Title: Caenorhabditis elegans C34E10.10, rRNA-processing protein UTP23 homolog

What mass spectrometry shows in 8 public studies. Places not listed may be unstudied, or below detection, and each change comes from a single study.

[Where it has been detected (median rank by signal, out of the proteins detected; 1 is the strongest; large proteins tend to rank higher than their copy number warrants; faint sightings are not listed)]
- young adult | rank 1200 of 5400 (1 study)
- gonad | rank 1300 of 2500 (1 study)
- whole body | rank 3000 of 5700 (2 studies, 2900 to 3100)
- whole animal | rank 3100 of 4700 (2 studies, 2800 to 3400)

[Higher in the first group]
- whole adult wild-type Caenorhabditis elegans worms; 15 °C vs 20 °C, both vehicle control (HCl): 1.8-fold (n=4)

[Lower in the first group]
- insoluble protein aggregates from Caenorhabditis elegans; day 6 vs day 0, wild type: quantified only in wt D0 (n=3)
- whole adult Caenorhabditis elegans worms fed E. coli HT115; adult day 12 vs adult day 2, both control RNAi: quantified only in control day 2 (n=5)

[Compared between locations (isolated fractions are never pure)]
- Caenorhabditis elegans; gonad vs intestine, tissue pooled from five worms: 3-fold higher (n=4)